# Prpf40a, Pre-mRNA-processing factor 40 homolog A, Rattus norvegicus

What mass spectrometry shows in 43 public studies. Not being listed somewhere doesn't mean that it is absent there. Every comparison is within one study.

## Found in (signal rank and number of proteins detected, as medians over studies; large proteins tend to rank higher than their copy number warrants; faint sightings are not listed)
- R28 cells  no. 110 of 4200 (1 study)
- heart primordium  no. 1000 of 7200 (1 study)
- spermatocytes  no. 840 of 4300 (1 study)
- spermatids  no. 860 of 4200 (1 study)
- atrial cardiomyocytes  no. 960 of 4400 (1 study)
- primitive heart tube  no. 1200 of 7100 (1 study)
- RCS cells  no. 1100 of 3400 (1 study)
- thymus  no. 1200 of 3800 (1 study)
- neurointermediate lobe of pituitary  no. 1600 of 7400 (2 studies, 1600 to 1700)
- cardiomyocytes  no. 1300 of 4700 (2 studies, 980 to 1700)
- NR8383 cells  no. 1700 of 6000 (1 study)
- INS-1E cells  no. 1800 of 6300 (2 studies, 1600 to 1900)
- cortical neurons  no. 1600 of 4700 (1 study)
- Sertoli cells  no. 1700 of 4400 (1 study)
- cultured neuronal cells  no. 2000 of 6300 (1 study)
- PC12 cells  no. 1500 of 3600 (1 study)
- INS-1 cells  no. 1900 of 5000 (1 study)
- testis  no. 2100 of 5600 (1 study)
- astrocytes  no. 1700 of 3700 (1 study)
- cardiomyocyte-neuron co-culture  no. 1500 of 2500 (1 study)
- glomerulus  no. 2500 of 6200 (1 study)
- heart left ventricle  no. 1900 of 3300 (1 study)
- cerebellum molecular layer  no. 2400 of 5100 (1 study)
- kidney  no. 2800 of 7300 (3 studies, 2200 to 3000)
- frontal cortex  no. 2800 of 6700 (1 study)
- liver  no. 2300 of 4300 (4 studies, 2000 to 2900)
- hippocampus  no. 2900 of 6800 (4 studies, 2700 to 5000)
- heart  no. 2800 of 6500 (2 studies, 2200 to 3400)
- oligodendrocyte precursor cells  no. 2100 of 3400 (1 study)
- kidney tubules  no. 2800 of 5900 (1 study)
- left atrium  no. 2700 of 5600 (1 study)
- bone marrow mesenchymal stromal cells  no. 3100 of 7300 (1 study)
- right atrium  no. 2800 of 5700 (1 study)
- lung  no. 3500 of 7600 (2 studies, 2300 to 4700)
- submandibular gland  no. 2700 of 4700 (1 study)
- trigeminal ganglion  no. 2800 of 4800 (1 study)
- cerebellar white matter  no. 2800 of 4900 (1 study)
- right ventricle  no. 3000 of 5300 (1 study)
- left ventricle  no. 3000 of 5400 (1 study)
- nucleus accumbens  no. 3300 of 5900 (2 studies, 2700 to 4000)

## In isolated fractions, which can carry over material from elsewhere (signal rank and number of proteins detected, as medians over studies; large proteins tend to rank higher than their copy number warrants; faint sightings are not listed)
- INS-1E cells, nucleus  no. 520 of 9300 (1 study)
- INS-1E cells, membranes  no. 1800 of 9300 (1 study)

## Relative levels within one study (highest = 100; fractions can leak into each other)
- fractions of INS-1E cells: nucleus 100, membranes 13, whole 13

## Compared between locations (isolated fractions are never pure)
- nucleus vs total lysate, in Rattus norvegicus INS-1E cells: 7.3× higher (n=3)
- testis vs kidney, in Rattus norvegicus: 1.7× higher (n=4)

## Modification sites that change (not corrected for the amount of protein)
- S881 phosphorylation (D3ZJ92): DNP vs untreated, in differentiated rat L6 myotubes: 2.1× higher (n=4)
- S884 phosphorylation (D3ZJ92): DNP vs untreated, in differentiated rat L6 myotubes: 2.1× higher (n=4)
- S934 phosphorylation (D3ZJ92): myocardial hypertrophy and fibrosis model vs control, in rat cardiac cells in an in vitro model of myocardial hypertrophy and fibrosis: 2× higher (n=3)